## Histone deacetylase complex subunit SAP18 (SAP18) in Bos taurus [Q3T022]

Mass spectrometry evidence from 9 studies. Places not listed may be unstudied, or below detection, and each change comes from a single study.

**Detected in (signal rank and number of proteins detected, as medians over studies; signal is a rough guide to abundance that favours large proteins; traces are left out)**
myoblasts [rank 460 of 4800 (1 study)]
MDBK cells (Bos taurus with Caprine alphaherpesvirus 1) [rank 670 of 3100 (1 study)]
MDBK cells [rank 680 of 3100 (1 study)]
blastocyst [rank 1300 of 2200 (2 studies, 1200 to 1400)]
testis [rank 2100 of 4400 (1 study)]
anterior pituitary [rank 1900 of 3800 (1 study)]
granulosa cells [rank 2800 of 4100 (1 study)]
kidney [rank 3300 of 5200 (1 study)]

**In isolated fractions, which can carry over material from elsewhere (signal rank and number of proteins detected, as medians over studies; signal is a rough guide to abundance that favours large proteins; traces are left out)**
endometrium, decellularized extracellular matrix [rank 91 of 1900 (1 study)]
oviduct, decellularized extracellular matrix [rank 280 of 2500 (1 study)]
ovarian medulla, decellularized extracellular matrix [rank 300 of 2200 (1 study)]

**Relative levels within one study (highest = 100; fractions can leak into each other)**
endometrium decellularized extracellular matrix 100, ovarian medulla decellularized extracellular matrix 31, oviduct decellularized extracellular matrix 30, ovarian cortex decellularized extracellular matrix 14

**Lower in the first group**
conventional differentiation medium vs undifferentiated myoblasts in myoblast medium, in primary bovine myoblast lines derived from skeletal muscle and expanded in culture: 1.4-fold (n=2)

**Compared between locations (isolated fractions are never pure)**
endometrium vs oviduct, in Bos taurus decellularized extracellular matrix: 3.4-fold higher (n=10)
ovarian cortex vs ovarian medulla, in Bos taurus decellularized extracellular matrix: 2-fold lower (n=10)